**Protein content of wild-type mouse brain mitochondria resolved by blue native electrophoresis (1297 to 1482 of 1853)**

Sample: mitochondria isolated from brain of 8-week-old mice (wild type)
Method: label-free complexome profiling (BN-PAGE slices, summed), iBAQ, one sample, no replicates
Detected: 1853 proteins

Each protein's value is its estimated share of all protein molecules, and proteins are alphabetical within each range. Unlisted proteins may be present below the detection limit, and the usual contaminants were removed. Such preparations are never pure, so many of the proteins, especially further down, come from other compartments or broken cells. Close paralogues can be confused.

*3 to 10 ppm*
Alpha-methylacyl-CoA racemase (Amacr) [O09174]: usual location: peroxisome and mitochondrion; AP-1 complex subunit gamma-1 (Ap1g1) [P22892]: usual location: Golgi and cytoplasmic vesicle; Voltage-dependent calcium channel gamma-8 subunit (Cacng8) [Q8VHW2]: usual location: cell membrane and postsynaptic density membrane; ADP-ribosyl cyclase/cyclic ADP-ribose hydrolase 1 (Cd38) [P56528]: usual location: membrane; Coatomer subunit zeta-1 (Copz1) [P61924]: usual location: cytoplasm and Golgi; Complexin-1 (Cplx1) [P63040]: usual location: cytoplasm and cytosol; Ectonucleoside triphosphate diphosphohydrolase 2 (Entpd2) [O55026]: usual location: cell membrane; F-box only protein 2 (Fbxo2) [Q80UW2]: usual location: cytoplasm and microsome membrane; Gamma-aminobutyric acid type B receptor subunit 1 (Gabbr1) [Q9WV18]: usual location: cell membrane and postsynaptic cell membrane; Gamma-aminobutyric acid type B receptor subunit 2 (Gabbr2) [Q80T41]: usual location: cell membrane and postsynaptic cell membrane; Guanine nucleotide-binding protein G(i) subunit alpha-3 (Gnai3) [Q9DC51]: usual location: cytoplasm and cell membrane; Potassium/sodium hyperpolarization-activated cyclic nucleotide-gated channel 1 (Hcn1) [O88704]: usual location: cell membrane; Neural cell adhesion molecule L1 (L1cam) [P11627]: usual location: cell membrane and cell projection; LETM1 domain-containing protein 1 (Letmd1) [Q924L1]: usual location: mitochondrion and nucleus; Leucine-rich repeat and immunoglobulin-like domain-containing nogo receptor-interacting protein 1 (Lingo1) [Q9D1T0]: usual location: cell membrane; Acyl-coenzyme A thioesterase MBLAC2 (Mblac2) [Q8BL86]: usual location: endoplasmic reticulum and cell membrane; Protein MIX23 (Mix23) [Q8R3Q6]; Large ribosomal subunit protein bL28m (Mrpl28) [Q9D1B9]: usual location: mitochondrion; Small ribosomal subunit protein mS22 (Mrps22) [Q9CXW2]: usual location: mitochondrion; Asparagine--tRNA ligase, cytoplasmic (Nars1) [Q8BP47]: usual location: cytoplasm; Protein NDRG1 (Ndrg1) [Q62433]: usual location: cytoplasm and cytosol; Poly(rC)-binding protein 1 (Pcbp1) [P60335]: usual location: nucleus and cytoplasm; Protein disulfide-isomerase A4 (Pdia4) [P08003]: usual location: endoplasmic reticulum and melanosome; Putative phospholipase B-like 2 (Plbd2) [Q3TCN2]: usual location: lysosome; Ras-related protein Rab-23 (Rab23) [P35288]: usual location: cell membrane and cytoplasm; Large ribosomal subunit protein uL15 (Rpl27a) [P14115]: usual location: cytoplasm; Sodium channel protein type 2 subunit alpha (Scn2a) [B1AWN6]: usual location: cell membrane; Gamma-synuclein (Sncg) [Q9Z0F7]: usual location: cytoplasm and perinuclear region; Proto-oncogene tyrosine-protein kinase Src (Src) [P05480]: usual location: cell membrane and mitochondrion; Spermidine synthase (Srm) [Q64674].
Dolichyl-diphosphooligosaccharide--protein glycosyltransferase subunit STT3A (Stt3a) [P46978]: usual location: endoplasmic reticulum; Synaptotagmin-12 (Syt12) [Q920N7]: usual location: cytoplasmic vesicle and secretory vesicle; Mitochondrial import inner membrane translocase subunit Tim10 B (Timm10b) [Q9WV96]: usual location: mitochondrion; Mitochondrial import inner membrane translocase subunit Tim8 A (Timm8a1/Timm8a2) [Q9WVA2]: usual location: mitochondrion; Transmembrane 9 superfamily member 3 (Tm9sf3) [Q9ET30]: usual location: membrane.

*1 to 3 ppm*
AP2-associated protein kinase 1 (Aak1) [Q3UHJ0]: usual location: cell membrane and membrane; Peroxisomal acyl-coenzyme A oxidase 3 (Acox3) [Q9EPL9]: usual location: peroxisome; Alpha-actinin-1 (Actn1/Actn2) [Q7TPR4]: usual location: cytoplasm and cytoskeleton; Actin-related protein 3B (Actr3b) [Q641P0]: usual location: cytoplasm and cytoskeleton; Alcohol dehydrogenase class-3 (Adh5) [P28474]: usual location: cytoplasm; 2-aminoethanethiol dioxygenase (Ado) [Q6PDY2]; Adenylosuccinate lyase (Adsl) [P54822]; Adenylosuccinate synthetase isozyme 2 (Adss2) [P46664]: usual location: cytoplasm and mitochondrion.
Aldo-keto reductase family 1 member B1 (Akr1b1) [P45376]: usual location: cytoplasm; Delta-aminolevulinic acid dehydratase (Alad) [P10518]: usual location: cytoplasm and cytosol; Alpha-1,3/1,6-mannosyltransferase ALG2 (Alg2) [Q9DBE8]: usual location: endoplasmic reticulum; Mineralization regulator ANKH (Ankh) [Q9JHZ2]: usual location: cell membrane; AP-1 complex subunit mu-1 (Ap1m1) [P35585]: usual location: Golgi and cytoplasmic vesicle; AP-3 complex subunit delta-1 (Ap3d1) [O54774]: usual location: cytoplasm and Golgi; DCC-interacting protein 13-alpha (Appl1) [Q8K3H0]: usual location: early endosome membrane and nucleus; ADP-ribosylation factor-like protein 3 (Arl3) [Q9WUL7]: usual location: Golgi and cytoplasm.
ADP-ribosylation factor-like protein 6 (Arl6) [O88848]: usual location: cell projection and cilium membrane; Isoaspartyl peptidase/L-asparaginase (Asrgl1) [Q8C0M9]: usual location: cytoplasm; Autophagy-related protein 9A (Atg9a) [Q68FE2]: usual location: preautophagosomal structure membrane and cytoplasmic vesicle; V-type proton ATPase subunit G 1 (Atp6v1g1) [Q9CR51]: usual location: apical cell membrane; V-type proton ATPase subunit G 2 (Atp6v1g2) [Q9WTT4]: usual location: melanosome and cytoplasmic vesicle; Probable phospholipid-transporting ATPase IIA (Atp9a) [O70228]: usual location: early endosome membrane and recycling endosome membrane; Brevican core protein (Bcan) [Q61361]: usual location: secreted and extracellular space; Branched-chain-amino-acid aminotransferase, mitochondrial (Bcat2) [O35855]: usual location: mitochondrion.
Branched-chain alpha-ketoacid dehydrogenase kinase (Bckdk) [O55028]: usual location: mitochondrion; Flavin reductase (NADPH) (Blvrb) [Q923D2]: usual location: cytoplasm; Voltage-dependent calcium channel subunit alpha-2/delta-2 (Cacna2d2) [Q6PHS9]: usual location: membrane; Voltage-dependent calcium channel subunit alpha-2/delta-3 (Cacna2d3) [Q9Z1L5]: usual location: membrane; Voltage-dependent L-type calcium channel subunit beta-4 (Cacnb4/Cacnb1/Cacnb2) [Q8R0S4]; Calpain-2 catalytic subunit (Capn2) [O08529]: usual location: cytoplasm and cell membrane; Cyclin-Y (Ccny/Ccnyl1) [Q8BGU5]: usual location: cell membrane; CD82 antigen (Cd82) [P40237]: usual location: cell membrane and cytoplasmic vesicle.
Cyclin-dependent kinase 5 (Cdk5) [P49615]: usual location: nucleus and cytoplasm; Coiled-coil-helix-coiled-coil-helix domain-containing protein 2 (Chchd2) [Q9D1L0]: usual location: nucleus and mitochondrion; Mitochondrial intermembrane space import and assembly protein 40 (Chchd4) [Q8VEA4]: usual location: mitochondrion; Chloride intracellular channel protein 4 (Clic4) [Q9QYB1]: usual location: cytoplasm and cytoskeleton; Clavesin-1 (Clvs1/Clvs2) [Q9D4C9]: usual location: Golgi and early endosome membrane; Contactin-associated protein-like 2 (Cntnap2) [Q9CPW0]: usual location: membrane and cell projection; COP9 signalosome complex subunit 8 (Cops8) [Q8VBV7]: usual location: cytoplasm and nucleus; Atypical kinase COQ8A, mitochondrial (Coq8a) [Q60936]: usual location: mitochondrion.
Adapter molecule crk (Crk) [Q64010]: usual location: cytoplasm and cell membrane; Diacylglycerol lipase-alpha (Dagla) [Q6WQJ1]: usual location: cell membrane and cell projection; Small ribosomal subunit protein mS29 (Dap3) [Q9ER88]: usual location: mitochondrion; Drebrin (Dbn1) [Q9QXS6]: usual location: cytoplasm and cell projection; Putative hydrolase DDAH2 (Ddah2) [Q99LD8]: usual location: cytoplasm and mitochondrion; DnaJ homolog subfamily B member 11 (Dnajb11) [Q99KV1]: usual location: endoplasmic reticulum; Dynamin-3 (Dnm3) [Q8BZ98]: usual location: cytoplasm and cytoskeleton; Dihydropyrimidinase-related protein 5 (Dpysl5) [Q9EQF6]: usual location: cytoplasm.
Deoxyuridine 5'-triphosphate nucleotidohydrolase (Dut) [Q9CQ43]: usual location: nucleus; Embigin (Emb) [P21995]: usual location: cell membrane and synapse; Endonuclease domain-containing 1 protein (Endod1) [Q8C522]: usual location: secreted; Band 4.1-like protein 1 (Epb41l1) [Q9Z2H5]: usual location: cytoplasm and cytoskeleton; Protein FAM185A (Fam185a) [Q7TPD2]; Gamma-aminobutyric acid receptor subunit alpha-3 (Gabra3) [P26049]: usual location: postsynaptic cell membrane and cell membrane; Gamma-aminobutyric acid receptor subunit beta-1 (Gabrb1) [P50571]: usual location: postsynaptic cell membrane and cell membrane; Neuromodulin (Gap43) [P06837]: usual location: cell membrane and cell projection.
Gap junction alpha-1 protein (Gja1) [P23242]: usual location: cell membrane and cell junction; Glutaredoxin-1 (Glrx) [Q9QUH0]: usual location: cytoplasm; Growth factor receptor-bound protein 2 (Grb2) [Q60631]: usual location: nucleus and cytoplasm; Metabotropic glutamate receptor 1 (Grm1) [P97772]: usual location: cell membrane and postsynaptic cell membrane; Metabotropic glutamate receptor 5 (Grm5) [Q3UVX5]: usual location: cell membrane; Metabotropic glutamate receptor 7 (Grm7) [Q68ED2]: usual location: cell membrane; Glycogen synthase kinase-3 alpha (Gsk3a) [Q2NL51]; Glutathione S-transferase kappa 1 (Gstk1) [Q9DCM2]: usual location: mitochondrion.
Guanylate cyclase soluble subunit beta-1 (Gucy1b1) [O54865]: usual location: cytoplasm; Iron-sulfur cluster co-chaperone protein HscB (Hscb) [Q8K3A0]: usual location: cytoplasm and mitochondrion; Importin-5 (Ipo5) [Q8BKC5]: usual location: cytoplasm and nucleus; Inosine triphosphate pyrophosphatase (Itpa) [Q9D892]: usual location: cytoplasm; Lysine--tRNA ligase (Kars1) [Q99MN1]: usual location: cytoplasm and cytosol; Plastin-2 (Lcp1) [Q61233]: usual location: cytoplasm and cytoskeleton; Protein lin-7 homolog C (Lin7c) [O88952]: usual location: cell membrane and basolateral cell membrane; Limbic system-associated membrane protein (Lsamp) [Q8BLK3]: usual location: cell membrane.
Methionine adenosyltransferase 2 subunit beta (Mat2b) [Q99LB6]; Large ribosomal subunit protein uL18m (Mrpl18) [Q9CQL5]: usual location: mitochondrion; Large ribosomal subunit protein uL2m (Mrpl2) [Q9D773]: usual location: mitochondrion; Large ribosomal subunit protein mL39 (Mrpl39) [Q9JKF7]: usual location: mitochondrion; Large ribosomal subunit protein mL44 (Mrpl44) [Q9CY73]: usual location: mitochondrion; Large ribosomal subunit protein mL62 (Mrpl58) [Q8R035]: usual location: mitochondrion; Large ribosomal subunit protein bL9m (Mrpl9) [Q99N94]: usual location: mitochondrion; Small ribosomal subunit protein bS16m (Mrps16) [Q9CPX7]: usual location: mitochondrion.
Small ribosomal subunit protein bS6m (Mrps6) [P58064]: usual location: mitochondrion; Ribosome-recycling factor, mitochondrial (Mrrf) [Q9D6S7]: usual location: mitochondrion; Moesin (Msn/Rdx/Ezr) [P26041]: usual location: cell membrane and cytoplasm; Methionine-R-sulfoxide reductase B2, mitochondrial (Msrb2) [Q78J03]: usual location: mitochondrion; Myosin regulatory light chain 12B (Myl12b) [Q3THE2]; Myosin light polypeptide 6 (Myl6/Myl6b) [Q60605]; Neural cell adhesion molecule 2 (Ncam2) [O35136]: usual location: cell membrane; Nck-associated protein 1 (Nckap1) [P28660]: usual location: cell membrane and cell projection.
BOS complex subunit NCLN (Ncln) [Q8VCM8]: usual location: endoplasmic reticulum; Protein arginine methyltransferase NDUFAF7, mitochondrial (Ndufaf7) [Q9CWG8]: usual location: mitochondrion; Neuronal cell adhesion molecule (Nrcam) [Q810U4]: usual location: cell membrane and cell projection; Neurexin-1 (Nrxn1) [Q9CS84]: usual location: presynaptic cell membrane; Mitochondrial coenzyme A diphosphatase NUDT8 (Nudt8) [Q9CR24]: usual location: mitochondrion; Oxysterol-binding protein-related protein 1 (Osbpl1a) [Q91XL9]: usual location: late endosome; Programmed cell death protein 6 (Pdcd6) [P12815]: usual location: endoplasmic reticulum and cytoplasmic vesicle; Peflin (Pef1) [Q8BFY6]: usual location: cytoplasm and endoplasmic reticulum.
Glycerol-3-phosphate phosphatase (Pgp) [Q8CHP8]; Plakophilin-4 (Pkp4/Ctnnd2) [Q68FH0]: usual location: cell junction and desmosome; 1-phosphatidylinositol 4,5-bisphosphate phosphodiesterase beta-1 (Plcb1) [Q9Z1B3]: usual location: nucleus and cytoplasm; PI-PLC X domain-containing protein 3 (Plcxd3) [Q8BLJ3]: usual location: cytoplasm; Plastin-3 (Pls3) [Q99K51]: usual location: cytoplasm; Plexin-A4 (Plxna4) [Q80UG2]: usual location: cell membrane; Purine nucleoside phosphorylase (Pnp) [P23492]: usual location: cytoplasm; Polyribonucleotide nucleotidyltransferase 1, mitochondrial (Pnpt1) [Q8K1R3]: usual location: cytoplasm and mitochondrion.
Serine/threonine-protein phosphatase 2B catalytic subunit beta isoform (Ppp3cb) [P48453]: usual location: cytoplasm; Prolyl endopeptidase-like (Prepl) [Q8C167]: usual location: cytoplasm and cytosol; Protein kinase C epsilon type (Prkce) [P16054]: usual location: cytoplasm and cytoskeleton; Protein kinase C gamma type (Prkcg) [P63318]: usual location: cytoplasm and perinuclear region; PH and SEC7 domain-containing protein 3 (Psd3) [Q2PFD7]: usual location: cell membrane and cell projection; Small ribosomal subunit protein mS39 (Ptcd3) [Q14C51]: usual location: mitochondrion; Protein C3orf33 homolog (Q8BN57): usual location: membrane; Ras-related protein Rab-31 (Rab31) [Q921E2]: usual location: early endosome and Golgi.
Ras-related protein Rab-33A (Rab33a/Rab33b) [P97950]: usual location: cell membrane; Ras-related protein Rab-9B (Rab9b) [Q8BHH2]: usual location: cell membrane and cytoplasmic vesicle; Small ribosomal subunit protein RACK1 (Rack1) [P68040]: usual location: cell membrane and cytoplasm; Reticulocalbin-2 (Rcn2) [Q8BP92]: usual location: endoplasmic reticulum; GTP-binding protein Rheb (Rheb) [Q921J2]: usual location: endomembrane system and lysosome; Rho-associated protein kinase 2 (Rock2) [P70336]: usual location: cytoplasm and cell membrane; Large ribosomal subunit protein uL22 (Rpl17) [Q9CPR4]: usual location: cytoplasm; Small ribosomal subunit protein eS12 (Rps12) [P63323]: usual location: nucleus and nucleolus.
Small ribosomal subunit protein uS15 (Rps13) [P62301]: usual location: cytoplasm and nucleus; Small ribosomal subunit protein uS10 (Rps20) [P60867]: usual location: cytoplasm; Protein RUFY3 (Rufy3) [Q9D394]: usual location: cytoplasm and endomembrane system; small monomeric GTPase (Sar1a) [Q99JZ4]; Sodium channel regulatory subunit beta-1 (Scn1b) [P97952]: usual location: cell membrane and perikaryon; Protein transport protein Sec23A (Sec23a) [Q01405]: usual location: cytoplasmic vesicle and copii-coated vesicle membrane; Serine incorporator 1 (Serinc1) [Q9QZI8]: usual location: endoplasmic reticulum; Alpha-1-antitrypsin 1-3 (Serpina1c/Serpina1d/Serpina1a) [Q00896]: usual location: secreted.
Serine (or cysteine) peptidase inhibitor, clade A, member 3K (Serpina3k) [A0A0R4J0I1]; Histone-lysine N-methyltransferase SETD7 (Setd7) [Q8VHL1]: usual location: nucleus and chromosome; Solute carrier family 12 member 6 (Slc12a6) [Q924N4]: usual location: cell membrane and basolateral cell membrane; Sodium-coupled neutral amino acid symporter 1 (Slc38a1) [Q8K2P7]: usual location: cell membrane; Zinc transporter ZIP12 (Slc39a12) [Q5FWH7]: usual location: membrane; Band 3 anion transport protein (Slc4a1) [P04919]: usual location: cell membrane and basolateral cell membrane; Sodium-dependent dopamine transporter (Slc6a3) [Q61327]: usual location: cell membrane and cell projection; Sodium-dependent proline transporter (Slc6a7) [Q6PGE7]: usual location: synaptic cell membrane.
SRA stem-loop-interacting RNA-binding protein, mitochondrial (Slirp) [Q9D8T7]: usual location: mitochondrion and nucleus; Sorting nexin-3 (Snx3) [O70492]: usual location: early endosome and cytoplasmic vesicle; Spectrin beta chain, non-erythrocytic 1 (Sptbn1) [Q62261]: usual location: cytoplasm and cytoskeleton; Stromal interaction molecule 1 (Stim1) [P70302]: usual location: cell membrane and endoplasmic reticulum; Synaptic vesicle glycoprotein 2C (Sv2c) [Q69ZS6]: usual location: cytoplasmic vesicle and secretory vesicle; Transaldolase (Taldo1) [Q93092]: usual location: nucleus and cytoplasm; Tectonin beta-propeller repeat-containing protein 1 (Tecpr1) [Q80VP0]: usual location: cytoplasmic vesicle and autophagosome membrane; Complex I assembly factor TIMMDC1, mitochondrial (Timmdc1) [Q8BUY5]: usual location: mitochondrion.
Twinfilin-2 (Twf2) [Q9Z0P5]: usual location: cytoplasm and cytoskeleton; Thioredoxin domain-containing protein 12 (Txndc12) [Q9CQU0]: usual location: endoplasmic reticulum; Thioredoxin-like protein 1 (Txnl1) [Q8CDN6]: usual location: cytoplasm and nucleus; Thioredoxin reductase 1, cytoplasmic (Txnrd1) [Q9JMH6]: usual location: cytoplasm; Ubiquitin carboxyl-terminal hydrolase isozyme L3 (Uchl3/Uchl4) [Q9JKB1]: usual location: cytoplasm; Ubiquinol-cytochrome c reductase complex assembly factor 1 (Uqcc1) [Q9CWU6]: usual location: mitochondrion and cytoplasmic vesicle; ATP-dependent zinc metalloprotease YME1L1 (Yme1l1) [O88967]: usual location: mitochondrion.